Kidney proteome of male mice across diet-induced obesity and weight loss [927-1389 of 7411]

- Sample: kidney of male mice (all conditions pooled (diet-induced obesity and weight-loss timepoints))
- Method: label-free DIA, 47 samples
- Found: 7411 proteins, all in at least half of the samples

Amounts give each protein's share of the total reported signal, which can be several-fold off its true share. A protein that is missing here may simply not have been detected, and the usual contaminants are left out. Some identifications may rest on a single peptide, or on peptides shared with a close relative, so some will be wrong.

- Grpel1 – GrpE protein homolog 1, mitochondrial  0.016%
- Fech – Ferrochelatase, mitochondrial  0.016%
- Gipc2 – PDZ domain-containing protein GIPC2  0.016%
- Slc25a20 – Mitochondrial carnitine/acylcarnitine carrier protein  0.016%
- Aldh3a1 – Aldehyde dehydrogenase, dimeric NADP-preferring  0.016%
- Uroc1 – Urocanate hydratase  0.016%
- Rac1 – Ras-related C3 botulinum toxin substrate 1  0.016%
- Lnpep – Leucyl-cystinyl aminopeptidase  0.016%
- Snx3 – Sorting nexin-3  0.016%
- Glb1 – Beta-galactosidase  0.016%
- Atp6v1d – V-type proton ATPase subunit D  0.016%
- Lmf2 – Lipase maturation factor 2  0.016%
- Erh – Enhancer of rudimentary homolog  0.016%
- Eif4a2 – Eukaryotic initiation factor 4A-II  0.016%
- Ank3 – Ankyrin-3  0.016%
- Vapb – Vesicle-associated membrane protein-associated protein B  0.016%
- Cbln4 – Cerebellin-4  0.016%
- Pafah1b2 – Platelet-activating factor acetylhydrolase IB subunit alpha2  0.016%
- Atad1 – Outer mitochondrial transmembrane helix translocase  0.015%
- Ndufb2 – NADH dehydrogenase [ubiquinone] 1 beta subcomplex subunit 2, mitochondrial  0.015%
- Ndufs6 – NADH dehydrogenase [ubiquinone] iron-sulfur protein 6, mitochondrial  0.015%
- Prxl2a – Peroxiredoxin-like 2A  0.015%
- Vapa – Vesicle-associated membrane protein-associated protein A  0.015%
- Nars1 – Asparagine--tRNA ligase, cytoplasmic  0.015%
- Mylk – Myosin light chain kinase, smooth muscle  0.015%
- Gnptab – N-acetylglucosamine-1-phosphotransferase subunits alpha/beta  0.015%, detected in 24 of 47
- Ebp – 3-beta-hydroxysteroid-Delta(8),Delta(7)-isomerase  0.015%
- Mpst – 3-mercaptopyruvate sulfurtransferase  0.015%
- Slc12a3 – Solute carrier family 12 member 3  0.015%
- Cct5 – T-complex protein 1 subunit epsilon  0.015%
- Capza2 – F-actin-capping protein subunit alpha-2  0.015%
- Pa2g4 – Proliferation-associated protein 2G4  0.015%
- Sfpq – Splicing factor, proline- and glutamine-rich  0.015%
- Rpl37a – Large ribosomal subunit protein eL43  0.015%
- Lman1 – Protein ERGIC-53  0.015%
- Ndufa11 – NADH dehydrogenase [ubiquinone] 1 alpha subcomplex subunit 11  0.015%
- Cct6a – T-complex protein 1 subunit zeta  0.015%
- Samhd1 – Deoxynucleoside triphosphate triphosphohydrolase SAMHD1  0.015%
- Rab6a – Ras-related protein Rab-6A  0.015%
- Lman2 – Vesicular integral-membrane protein VIP36  0.015%
- H6pd – GDH/6PGL endoplasmic bifunctional protein  0.015%
- Sec31a – Protein transport protein Sec31A  0.015%
- Eif4h – Eukaryotic translation initiation factor 4H  0.015%
- Lrrk2 – Leucine-rich repeat serine/threonine-protein kinase 2  0.015%
- Syncrip – Heterogeneous nuclear ribonucleoprotein Q  0.015%
- Rps27l – Small ribosomal subunit protein eS27-like  0.015%
- Krt18 – Keratin, type I cytoskeletal 18  0.015%
- Copb1 – Coatomer subunit beta  0.015%
- Dynll1 – Dynein light chain 1, cytoplasmic  0.015%
- Aqp3 – Aquaporin-3  0.015%
- Fkbp3 – Peptidyl-prolyl cis-trans isomerase FKBP3  0.015%
- Isoc2a – Isochorismatase domain-containing protein 2A  0.015%
- Psmd3 – 26S proteasome non-ATPase regulatory subunit 3  0.015%
- Pmpca – Mitochondrial-processing peptidase subunit alpha  0.015%
- Hsd11b1 – 11-beta-hydroxysteroid dehydrogenase 1  0.015%
- Ptges2 – Prostaglandin E synthase 2  0.015%
- Rdh7 – Retinol dehydrogenase 7  0.015%
- Hmgcll1 – 3-hydroxy-3-methylglutaryl-CoA lyase, cytoplasmic  0.015%
- Cd47 – Leukocyte surface antigen CD47  0.015%
- Cyp2d9 – Cytochrome P450 2D9  0.014%
- Lsm4 – U6 snRNA-associated Sm-like protein LSm4  0.014%
- Tmem14c – Transmembrane protein 14C  0.014%
- Nccrp1 – F-box only protein 50  0.014%
- Hsdl2 – Hydroxysteroid dehydrogenase-like protein 2  0.014%
- Tardbp – TAR DNA-binding protein 43  0.014%
- Khsrp – Far upstream element-binding protein 2  0.014%
- Psmc5 – 26S proteasome regulatory subunit 8  0.014%
- Lmnb1 – Lamin-B1  0.014%
- Psmd14 – 26S proteasome non-ATPase regulatory subunit 14  0.014%
- Lpp – Lipoma-preferred partner homolog  0.014%
- Psmb2 – Proteasome subunit beta type-2  0.014%
- Stt3a – Dolichyl-diphosphooligosaccharide--protein glycosyltransferase subunit STT3A  0.014%
- Ndufa3 – NADH dehydrogenase [ubiquinone] 1 alpha subcomplex subunit 3  0.014%
- Tmt1b – Thiol S-methyltransferase TMT1B  0.014%
- Sub1 – Activated RNA polymerase II transcriptional coactivator p15  0.014%
- Lama5 – Laminin subunit alpha-5  0.014%
- Cct6b – T-complex protein 1 subunit zeta-2  0.014%
- Hyou1 – Hypoxia up-regulated protein 1  0.014%
- Ak1 – Adenylate kinase isoenzyme 1  0.014%
- Psma5 – Proteasome subunit alpha type-5  0.014%
- Apoe – Apolipoprotein E  0.014%
- Scin – Scinderin  0.014%
- Cbr1 – Carbonyl reductase [NADPH] 1  0.014%
- Arpc5l – Actin-related protein 2/3 complex subunit 5-like protein  0.014%
- Lin7a – Protein lin-7 homolog A  0.014%
- Ctsh – Pro-cathepsin H  0.014%
- Dhx15 – ATP-dependent RNA helicase DHX15  0.014%
- Naxd – ATP-dependent (S)-NAD(P)H-hydrate dehydratase  0.014%
- Hnrnpul2 – Heterogeneous nuclear ribonucleoprotein U-like protein 2  0.014%
- Arl8a – ADP-ribosylation factor-like protein 8A  0.014%
- Wdfy3 – WD repeat and FYVE domain-containing protein 3  0.014%
- Sumo3 – Small ubiquitin-related modifier 3  0.014%
- Ddx1 – ATP-dependent RNA helicase DDX1  0.014%
- Atox1 – Copper transport protein ATOX1  0.014%
- mt-Co3 – Cytochrome c oxidase subunit 3  0.014%
- Cenpv – Centromere protein V  0.014%
- Acsf3 – Malonate--CoA ligase ACSF3, mitochondrial  0.014%
- Ube2l3 – Ubiquitin-conjugating enzyme E2 L3  0.014%
- Abracl – Costars family protein ABRACL  0.014%
- Acyp2 – Acylphosphatase-2  0.014%
- Ctnnb1 – Catenin beta-1  0.014%
- Eif3c – Eukaryotic translation initiation factor 3 subunit C  0.014%
- Fgb – Fibrinogen beta chain  0.014%
- Agk – Acylglycerol kinase, mitochondrial  0.014%
- Rars1 – Arginine--tRNA ligase, cytoplasmic  0.014%
- Pm20d1 – N-fatty-acyl-amino acid synthase/hydrolase PM20D1  0.014%
- Ptpa – Serine/threonine-protein phosphatase 2A activator  0.014%
- Snx1 – Sorting nexin-1  0.014%
- Apoa4 – Apolipoprotein A-IV  0.014%
- Ddc – Aromatic-L-amino-acid decarboxylase  0.014%
- Nfs1 – Cysteine desulfurase  0.014%
- Psmb5 – Proteasome subunit beta type-5  0.014%
- Ap1g1 – AP-1 complex subunit gamma-1  0.014%
- Rac2 – Ras-related C3 botulinum toxin substrate 2  0.014%
- Ptgr2 – Prostaglandin reductase 2  0.014%
- Sec61b – Protein transport protein Sec61 subunit beta  0.014%
- Mlycd – Malonyl-CoA decarboxylase, mitochondrial  0.014%
- Smim1 – Small integral membrane protein 1  0.014%
- Fmo5 – Flavin-containing monooxygenase 5  0.014%
- Mup18/Mup6/Mup11/… – Major urinary protein 18  0.014%
- Mrps34 – Small ribosomal subunit protein mS34  0.014%
- Picalm – Phosphatidylinositol-binding clathrin assembly protein  0.014%
- Ghitm – Growth hormone-inducible transmembrane protein  0.014%
- Rbbp9 – Serine hydrolase RBBP9  0.014%
- Nsf – Vesicle-fusing ATPase  0.014%
- Slc16a7 – Monocarboxylate transporter 2  0.013%
- Clic5 – Chloride intracellular channel protein 5  0.013%
- Tuba3a – Tubulin alpha-3 chain  0.013%
- Vamp2 – Vesicle-associated membrane protein 2  0.013%
- Dnaja3 – DnaJ homolog subfamily A member 3, mitochondrial  0.013%
- Folh1 – Glutamate carboxypeptidase 2  0.013%
- Rab18 – Ras-related protein Rab-18  0.013%
- Snap23 – Synaptosomal-associated protein 23  0.013%
- Eif2s1 – Eukaryotic translation initiation factor 2 subunit 1  0.013%
- Acnat1 – Acyl-coenzyme A amino acid N-acyltransferase 1  0.013%
- Slc5a12 – Sodium-coupled monocarboxylate transporter 2  0.013%
- Kgd4 – Alpha-ketoglutarate dehydrogenase component 4  0.013%
- Fn1 – Fibronectin  0.013%
- Mtnd5 – NADH-ubiquinone oxidoreductase chain 5  0.013%
- Lgals1 – Galectin-1  0.013%
- Mpdu1 – Mannose-P-dolichol utilization defect 1 protein  0.013%
- Dhx9 – ATP-dependent RNA helicase A  0.013%
- Rpl32 – Large ribosomal subunit protein eL32  0.013%
- Stard10 – START domain-containing protein 10  0.013%
- Rtn4ip1 – NAD(P)H oxidoreductase RTN4IP1, mitochondrial  0.013%
- Slc34a1 – Sodium-dependent phosphate transport protein 2A  0.013%
- Ap1m1 – AP-1 complex subunit mu-1  0.013%
- Dync1li1 – Cytoplasmic dynein 1 light intermediate chain 1  0.013%
- Psmc4 – 26S proteasome regulatory subunit 6B  0.013%
- Caprin1 – Caprin-1  0.013%
- Cbs – Cystathionine beta-synthase  0.013%
- Rap1b – Ras-related protein Rap-1b  0.013%
- Sh3pxd2a – SH3 and PX domain-containing protein 2A  0.013%
- C3 – Complement C3  0.013%
- Bgn – Biglycan  0.013%
- Hp1bp3 – Heterochromatin protein 1-binding protein 3  0.013%
- Psma2 – Proteasome subunit alpha type-2  0.013%
- Iqgap1 – Ras GTPase-activating-like protein IQGAP1  0.013%
- Dnpep – Aspartyl aminopeptidase  0.013%
- Arl1 – ADP-ribosylation factor-like protein 1  0.013%
- Cap1 – Adenylyl cyclase-associated protein 1  0.013%
- Tmod3 – Tropomodulin-3  0.013%
- Galns – N-acetylgalactosamine-6-sulfatase  0.013%
- Nqo2 – Ribosyldihydronicotinamide dehydrogenase [quinone]  0.013%
- Pmm2 – Phosphomannomutase 2  0.013%
- Rps27 – Small ribosomal subunit protein eS27  0.013%
- Acnat2 – Acyl-coenzyme A amino acid N-acyltransferase 2  0.013%
- Dnaja1 – DnaJ homolog subfamily A member 1  0.013%
- Sec61a1 – Protein transport protein Sec61 subunit alpha isoform 1  0.013%
- Npepps – Puromycin-sensitive aminopeptidase  0.013%
- Mapt – Microtubule-associated protein tau  0.013%
- Slc22a1 – Solute carrier family 22 member 1  0.013%
- Srsf2 – Serine/arginine-rich splicing factor 2  0.013%
- Rtcb – RNA-splicing ligase RtcB homolog  0.013%
- Rab10 – Ras-related protein Rab-10  0.013%
- Pgls – 6-phosphogluconolactonase  0.013%
- Pygm – Glycogen phosphorylase, muscle form  0.013%
- Gm4952 – Glycine N-acyltransferase-like protein  0.013%
- Atp12a – Potassium-transporting ATPase alpha chain 2  0.013%
- Tpd52 – Tumor protein D52  0.012%
- Rnpep – Aminopeptidase B  0.012%
- Vps13b – Intermembrane lipid transfer protein VPS13B  0.012%, detected in 46 of 47
- Nomo1 – BOS complex subunit NOMO1  0.012%
- Apmap – Adipocyte plasma membrane-associated protein  0.012%
- Man2a1 – Alpha-mannosidase 2  0.012%
- Hk2 – Hexokinase-2  0.012%
- Lrrc59 – Leucine-rich repeat-containing protein 59  0.012%
- Pafah1b1 – Platelet-activating factor acetylhydrolase IB subunit beta  0.012%
- Slc23a1 – Solute carrier family 23 member 1  0.012%
- Snx6 – Sorting nexin-6  0.012%
- Agpat3 – 1-acyl-sn-glycerol-3-phosphate acyltransferase gamma  0.012%
- Bcam – Basal cell adhesion molecule  0.012%
- Suox – Sulfite oxidase, mitochondrial  0.012%
- Rer1 – Protein RER1  0.012%
- Cd36 – Platelet glycoprotein 4  0.012%
- Sec23b – Protein transport protein Sec23B  0.012%
- Syngr2 – Synaptogyrin-2  0.012%
- Rpl30 – Large ribosomal subunit protein eL30  0.012%
- Vat1 – Synaptic vesicle membrane protein VAT-1 homolog  0.012%
- Npl – N-acetylneuraminate lyase  0.012%
- Ufm1 – Ubiquitin-fold modifier 1  0.012%
- Rala – Ras-related protein Ral-A  0.012%
- Gsta4 – Glutathione S-transferase A4  0.012%
- Pcyox1 – Prenylcysteine oxidase 1  0.012%
- Timm13 – Mitochondrial import inner membrane translocase subunit Tim13  0.012%
- Chpt1 – Cholinephosphotransferase 1  0.012%
- Srsf4 – Serine/arginine-rich splicing factor 4  0.012%
- Rpl39 – Large ribosomal subunit protein eL39  0.012%
- Mtnd4 – NADH-ubiquinone oxidoreductase chain 4  0.012%
- Ndufb9 – NADH dehydrogenase [ubiquinone] 1 beta subcomplex subunit 9  0.012%
- Afg3l2 – Mitochondrial inner membrane m-AAA protease component AFG3L2  0.012%
- Itpa – Inosine triphosphate pyrophosphatase  0.012%
- Sugct – Succinyl-CoA:glutarate CoA-transferase  0.012%
- Hdgf – Hepatoma-derived growth factor  0.012%
- Arcn1 – Coatomer subunit delta  0.012%
- Eloc – Elongin-C  0.012%
- Ssr1 – Translocon-associated protein subunit alpha  0.012%
- Dlg1 – Disks large homolog 1  0.012%
- Cct7 – T-complex protein 1 subunit eta  0.012%
- Mtch1 – Mitochondrial carrier homolog 1  0.012%
- S100a11 – Protein S100-A11  0.012%
- Arpc3 – Actin-related protein 2/3 complex subunit 3  0.012%
- Ddx39b – Spliceosome RNA helicase Ddx39b  0.012%
- Eif3a – Eukaryotic translation initiation factor 3 subunit A  0.012%
- Ckb – Creatine kinase B-type  0.012%
- Hsph1 – Heat shock protein 105 kDa  0.012%
- Skp1 – S-phase kinase-associated protein 1  0.012%
- Nadk2 – NAD kinase 2, mitochondrial  0.012%
- Trim28 – Transcription intermediary factor 1-beta  0.012%
- Parva – Alpha-parvin  0.012%
- Pxmp2 – Peroxisomal membrane protein 2  0.012%
- Teddm1a – Transmembrane epididymal protein 1A  0.012%
- Tomm22 – Mitochondrial import receptor subunit TOM22 homolog  0.012%
- Hexb – Beta-hexosaminidase subunit beta  0.012%
- Otub1 – Ubiquitin thioesterase OTUB1  0.012%
- Myg1 – MYG1 exonuclease  0.012%
- Hnrnpf – Heterogeneous nuclear ribonucleoprotein F  0.012%
- Necab3 – N-terminal EF-hand calcium-binding protein 3  0.012%, detected in 24 of 47
- Phyh – Phytanoyl-CoA dioxygenase, peroxisomal  0.012%
- Vps29 – Vacuolar protein sorting-associated protein 29  0.012%
- Alad – Delta-aminolevulinic acid dehydratase  0.012%
- Smyd5 – Protein-lysine N-trimethyltransferase SMYD5  0.012%
- Nras – GTPase NRas  0.012%
- Atp2b4 – Plasma membrane calcium-transporting ATPase 4  0.012%
- Fbxl22 – F-box and leucine-rich protein 22  0.012%
- Mup20 – Major urinary protein 20  0.012%
- Dynlrb1 – Dynein light chain roadblock-type 1  0.011%
- Ctsb – Cathepsin B  0.011%
- Tjp2 – Tight junction protein 2  0.011%
- Ace – Angiotensin-converting enzyme  0.011%
- Banf1 – Barrier-to-autointegration factor  0.011%
- Aspa – Aspartoacylase  0.011%
- Adss2 – Adenylosuccinate synthetase isozyme 2  0.011%
- Gna13 – Guanine nucleotide-binding protein subunit alpha-13  0.011%
- Mrps6 – Small ribosomal subunit protein bS6m  0.011%
- Ppif – Peptidyl-prolyl cis-trans isomerase F, mitochondrial  0.011%
- Mecr – Enoyl-[acyl-carrier-protein] reductase, mitochondrial  0.011%
- Scpep1 – Retinoid-inducible serine carboxypeptidase  0.011%
- Psmd7 – 26S proteasome non-ATPase regulatory subunit 7  0.011%
- Serpina3k – Serine protease inhibitor A3K  0.011%
- Pvalb – Parvalbumin alpha  0.011%
- Tmem256 – Transmembrane protein 256  0.011%
- Cluh – Clustered mitochondria protein homolog  0.011%
- Elob – Elongin-B  0.011%
- Elavl1 – ELAV-like protein 1  0.011%
- Lum – Lumican  0.011%
- Plekhf1 – Pleckstrin homology domain-containing family F member 1  0.011%
- Tmx2 – Thioredoxin-related transmembrane protein 2  0.011%
- Glyctk – Glycerate kinase  0.011%
- Rps29 – Small ribosomal subunit protein uS14  0.011%
- Arf5 – ADP-ribosylation factor 5  0.011%
- Gfm1 – Elongation factor G, mitochondrial  0.011%
- Poldip2 – Polymerase delta-interacting protein 2  0.011%
- Rmdn3 – Regulator of microtubule dynamics protein 3  0.011%
- Blmh – Bleomycin hydrolase  0.011%
- Gdi1 – Rab GDP dissociation inhibitor alpha  0.011%
- Psmc1 – 26S proteasome regulatory subunit 4  0.011%
- Cyp51a1 – Lanosterol 14-alpha demethylase  0.011%
- Lamb2 – Laminin subunit beta-2  0.011%
- Gars1 – Glycine--tRNA ligase  0.011%
- Fmo4 – Dimethylaniline monooxygenase [N-oxide-forming] 4  0.011%
- Gldc – Glycine dehydrogenase (decarboxylating), mitochondrial  0.011%
- Uap1l1 – UDP-N-acetylhexosamine pyrophosphorylase-like protein 1  0.011%
- Txnrd1 – Thioredoxin reductase 1, cytoplasmic  0.011%
- Marcks – Myristoylated alanine-rich C-kinase substrate  0.011%
- Qprt – Nicotinate-nucleotide pyrophosphorylase [carboxylating]  0.011%
- Derl1 – Derlin-1  0.011%
- Plvap – Plasmalemma vesicle-associated protein  0.011%
- Mtdh – Protein LYRIC  0.011%
- Crip2 – Cysteine-rich protein 2  0.011%
- Rhcg – Ammonium transporter Rh type C  0.011%, detected in 46 of 47
- Ndufab1 – Acyl carrier protein, mitochondrial  0.011%
- Eml2 – Echinoderm microtubule-associated protein-like 2  0.011%
- Ppp1cb – Serine/threonine-protein phosphatase PP1-beta catalytic subunit  0.011%
- Dctn2 – Dynactin subunit 2  0.011%
- G6pc1 – Glucose-6-phosphatase catalytic subunit 1  0.011%
- Tmigd1 – Transmembrane and immunoglobulin domain-containing protein 1  0.011%
- Napa – Alpha-soluble NSF attachment protein  0.011%
- Smpdl3a – Cyclic GMP-AMP phosphodiesterase SMPDL3A  0.011%
- Tomm20 – Mitochondrial import receptor subunit TOM20 homolog  0.011%
- Slc25a45 – Solute carrier family 25 member 45  0.011%
- Dnm1l – Dynamin-1-like protein  0.011%
- Lyrm4 – LYR motif-containing protein 4  0.011%
- Snx9 – Sorting nexin-9  0.011%
- Abcc2 – ATP-binding cassette sub-family C member 2  0.011%
- Gtf2h4 – General transcription factor IIH subunit 4  0.011%
- Eif3b – Eukaryotic translation initiation factor 3 subunit B  0.011%
- Nono – Non-POU domain-containing octamer-binding protein  0.011%
- Tmed4 – Transmembrane emp24 domain-containing protein 4  0.011%
- Rhot1 – Mitochondrial Rho GTPase 1  0.011%
- Nucb1 – Nucleobindin-1  0.011%
- H2ac21 – Histone H2A type 2-B  0.011%
- Clint1 – Clathrin interactor 1  0.011%
- Irgm1 – Immunity-related GTPase family M protein 1  0.011%
- Ndufaf2 – NADH dehydrogenase [ubiquinone] 1 alpha subcomplex assembly factor 2  0.011%
- Mtatp6 – ATP synthase F(0) complex subunit a  0.011%
- Snrpg – Small nuclear ribonucleoprotein G  0.01%
- Tmed2 – Transmembrane emp24 domain-containing protein 2  0.01%
- Glrx3 – Glutaredoxin-3  0.01%
- Septin11 – Septin-11  0.01%
- Oxsr1 – Serine/threonine-protein kinase OSR1  0.01%
- Tmem33 – Transmembrane protein 33  0.01%
- Tmem205 – Transmembrane protein 205  0.01%
- Ewsr1 – RNA-binding protein EWS  0.01%
- Acyp1 – Acylphosphatase-1  0.01%
- RTRAF – RNA transcription, translation and transport factor protein  0.01%
- Fermt2 – Fermitin family homolog 2  0.01%
- Col14a1 – Collagen alpha-1(XIV) chain  0.01%
- S100a6 – Protein S100-A6  0.01%
- Timm9 – Mitochondrial import inner membrane translocase subunit Tim9  0.01%
- Tmem126a – Transmembrane protein 126A  0.01%
- Ddb1 – DNA damage-binding protein 1  0.01%
- Dpp4 – Dipeptidyl peptidase 4  0.01%
- Echdc1 – Ethylmalonyl-CoA decarboxylase  0.01%
- Atic – Bifunctional purine biosynthesis protein ATIC  0.01%
- Mat2b – Methionine adenosyltransferase 2 subunit beta  0.01%
- Abca6 – ATP-binding cassette sub-family A member 6  0.01%, detected in 41 of 47
- Ube2m – NEDD8-conjugating enzyme Ubc12  0.01%
- Ptcd3 – Small ribosomal subunit protein mS39  0.01%
- Snrpe – Small nuclear ribonucleoprotein E  0.01%
- Ndufv3 – NADH dehydrogenase [ubiquinone] flavoprotein 3, mitochondrial  0.01%
- Ube2d3 – Ubiquitin-conjugating enzyme E2 D3  0.01%, detected in 46 of 47
- Ralb – Ras-related protein Ral-B  0.01%
- Nid2 – Nidogen-2  0.01%
- Tpd52l2 – Tumor protein D54  0.01%
- Psmc3 – 26S proteasome regulatory subunit 6A  0.01%
- Gnai1 – Guanine nucleotide-binding protein G(i) subunit alpha-1  0.01%
- Emilin1 – EMILIN-1  0.01%
- Hsd17b12 – Very-long-chain 3-oxoacyl-CoA reductase  0.01%
- Nudc – Nuclear migration protein nudC  0.01%
- Uba6 – Ubiquitin-like modifier-activating enzyme 6  0.01%
- Gphn – Gephyrin  0.01%
- Mal2 – Protein MAL2  0.01%
- Coq8a – Atypical kinase COQ8A, mitochondrial  0.01%
- Clpp – ATP-dependent Clp protease proteolytic subunit, mitochondrial  0.01%
- Actr1b – Beta-centractin  0.01%
- Tmed9 – Transmembrane emp24 domain-containing protein 9  0.01%
- Itga6 – Integrin alpha-6  0.01%
- Scly – Selenocysteine lyase  0.01%
- Hnrnpdl – Heterogeneous nuclear ribonucleoprotein D-like  0.01%
- Preb – Guanine nucleotide-exchange factor SEC12  0.01%
- Eif3e – Eukaryotic translation initiation factor 3 subunit E  0.01%
- Nup85 – Nuclear pore complex protein Nup85  0.01%
- Ephx1 – Epoxide hydrolase 1  0.01%
- Psmd1 – 26S proteasome non-ATPase regulatory subunit 1  0.0099%
- Gc – Vitamin D-binding protein  0.0099%
- Slirp – SRA stem-loop-interacting RNA-binding protein, mitochondrial  0.0099%
- Sec23a – Protein transport protein Sec23A  0.0099%
- Psmb3 – Proteasome subunit beta type-3  0.0099%
- Mtx2 – Metaxin-2  0.0099%
- Tmem19 – Transmembrane protein 19  0.0099%
- Reep5 – Receptor expression-enhancing protein 5  0.0099%
- Gstm2 – Glutathione S-transferase Mu 2  0.0099%
- Tra2b – Transformer-2 protein homolog beta  0.0099%
- U2af2 – Splicing factor U2AF 65 kDa subunit  0.0099%
- Acot8 – Acyl-coenzyme A thioesterase 8  0.0098%
- mt-Nd2 – NADH-ubiquinone oxidoreductase chain 2  0.0098%
- Atp2b1 – Plasma membrane calcium-transporting ATPase 1  0.0098%
- Serpinc1 – Antithrombin-III  0.0098%
- Snx5 – Sorting nexin-5  0.0098%
- Amt – Aminomethyltransferase, mitochondrial  0.0098%
- Coro1c – Coronin-1C  0.0097%
- Sorbs1 – Sorbin and SH3 domain-containing protein 1  0.0097%
- Ctnnd1 – Catenin delta-1  0.0097%
- Snx2 – Sorting nexin-2  0.0097%
- Etf1 – Eukaryotic peptide chain release factor subunit 1  0.0097%
- Pfn2 – Profilin-2  0.0097%
- Crk – Adapter molecule crk  0.0097%
- Add3 – Gamma-adducin  0.0097%
- Rrbp1 – Ribosome-binding protein 1  0.0097%
- Kyat1 – Kynurenine--oxoglutarate transaminase 1  0.0097%
- Tspo – Translocator protein  0.0097%
- Naalad2 – N-acetylated-alpha-linked acidic dipeptidase 2  0.0097%
- Psmd13 – 26S proteasome non-ATPase regulatory subunit 13  0.0096%
- Acot4 – Peroxisomal succinyl-coenzyme A thioesterase  0.0096%
- Fgg – Fibrinogen gamma chain  0.0096%
- Cope – Coatomer subunit epsilon  0.0096%
- Pdcd6 – Programmed cell death protein 6  0.0096%
- Shmt1 – Serine hydroxymethyltransferase, cytosolic  0.0096%
- Anxa3 – Annexin A3  0.0096%
- Serpina1d – Alpha-1-antitrypsin 1-4  0.0096%
- Amdhd2 – N-acetylglucosamine-6-phosphate deacetylase  0.0096%
- Aldh16a1 – Aldehyde dehydrogenase family 16 member A1  0.0096%
- Psmd5 – 26S proteasome non-ATPase regulatory subunit 5  0.0095%
- Washc1 – WASH complex subunit 1  0.0095%
- Sec14l1 – SEC14-like protein 1  0.0095%, detected in 46 of 47
- Kpnb1 – Importin subunit beta-1  0.0095%
- Bacc1 – BPTF-associated chromatin complex component 1  0.0095%
- Sh3bgrl – Adapter Sh3bgrl  0.0095%
- Ppcs – Phosphopantothenate--cysteine ligase  0.0095%
- Atp6v1c1 – V-type proton ATPase subunit C 1  0.0095%
- Isyna1 – Inositol-3-phosphate synthase 1  0.0095%
- Col1a2 – Collagen alpha-2(I) chain  0.0095%
- Flnc – Filamin-C  0.0095%
- Pals2 – Protein PALS2  0.0094%
- Vill – Villin-like protein  0.0094%
- Eif3d – Eukaryotic translation initiation factor 3 subunit D  0.0094%
- Eif1b – Eukaryotic translation initiation factor 1b  0.0094%
- Stoml2 – Stomatin-like protein 2, mitochondrial  0.0094%
- Psmd11 – 26S proteasome non-ATPase regulatory subunit 11  0.0094%
- Clu – Clusterin  0.0094%
- Twf2 – Twinfilin-2  0.0094%
- Gps1 – COP9 signalosome complex subunit 1  0.0094%
- Lpcat3 – Lysophospholipid acyltransferase 5  0.0094%
- Ppl – Periplakin  0.0093%
- Pitrm1 – Presequence protease, mitochondrial  0.0093%
- Dpp7 – Dipeptidyl peptidase 2  0.0093%
- Dmtn – Dematin  0.0093%
- Eif6 – Eukaryotic translation initiation factor 6  0.0093%
- Chchd6 – MICOS complex subunit Mic25  0.0093%
- Asah1 – Acid ceramidase  0.0093%
- Txndc5 – Thioredoxin domain-containing protein 5  0.0093%
- Ddah2 – Putative hydrolase DDAH2  0.0093%
- Timm8a1 – Mitochondrial import inner membrane translocase subunit Tim8 A  0.0093%
- Col4a3 – Collagen alpha-3(IV) chain  0.0093%
- Abcb7 – Iron-sulfur clusters transporter ABCB7, mitochondrial  0.0092%
- Nherf2 – Na(+)/H(+) exchange regulatory cofactor NHE-RF2  0.0092%
- Cdh1 – Cadherin-1  0.0092%
- Hdlbp – Vigilin  0.0092%
- Ranbp1 – Ran-specific GTPase-activating protein  0.0092%
- Cse1l – Exportin-2  0.0092%
- Ppp1ca – Serine/threonine-protein phosphatase PP1-alpha catalytic subunit  0.0092%
- Fam210a – Protein FAM210A  0.0092%
- Myo7b – Unconventional myosin-VIIb  0.0092%
- Nt5c – 5'(3')-deoxyribonucleotidase, cytosolic type  0.0091%
- Slc6a18 – Sodium-dependent neutral amino acid transporter B(0)AT3  0.0091%
- Eps8l2 – Epidermal growth factor receptor kinase substrate 8-like protein 2  0.0091%
- Aimp1 – Aminoacyl tRNA synthase complex-interacting multifunctional protein 1  0.0091%
- Calu – Calumenin  0.0091%
- Mtrex – Exosome RNA helicase MTR4  0.0091%
- Glrx5 – Glutaredoxin-related protein 5, mitochondrial  0.0091%
- Rab1b – Ras-related protein Rab-1B  0.0091%
- Abhd11 – sn-1-specific diacylglycerol lipase ABHD11  0.0091%
- Eprs1 – Bifunctional glutamate/proline--tRNA ligase  0.0091%
- Wbp2 – WW domain-binding protein 2  0.0091%
- Ddx6 – Probable ATP-dependent RNA helicase DDX6  0.0091%
- Eif3f – Eukaryotic translation initiation factor 3 subunit F  0.0091%
- Kctd12 – BTB/POZ domain-containing protein KCTD12  0.0091%
- Ahsa1 – Activator of 90 kDa heat shock protein ATPase homolog 1  0.0091%
- Cops4 – COP9 signalosome complex subunit 4  0.0091%
- Hars1 – Histidine--tRNA ligase, cytoplasmic  0.0091%
- Tubb3 – Tubulin beta-3 chain  0.009%
- Psmd12 – 26S proteasome non-ATPase regulatory subunit 12  0.009%